Photosystem II 10 kDa polypeptide, chloroplastic (OJ1470_H06.117) in Oryza sativa

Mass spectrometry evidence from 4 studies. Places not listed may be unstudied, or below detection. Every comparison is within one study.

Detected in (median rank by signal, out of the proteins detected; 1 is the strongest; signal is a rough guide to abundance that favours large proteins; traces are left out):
- shoot (Oryza sativa with Rhizoctonia solani)  no. 310 of 4300 (1 study)
- shoot  no. 350 of 4300 (1 study)
- seedling  no. 440 of 4200 (1 study)
- leaf  no. 3400 of 8200 (2 studies, 2900 to 3900)

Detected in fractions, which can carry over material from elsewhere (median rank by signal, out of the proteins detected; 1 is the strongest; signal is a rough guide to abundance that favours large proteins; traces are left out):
- shoot, extracellular vesicles (Oryza sativa with Rhizoctonia solani)  no. 250 of 3300 (1 study)
- shoot, extracellular vesicles  no. 290 of 3900 (1 study)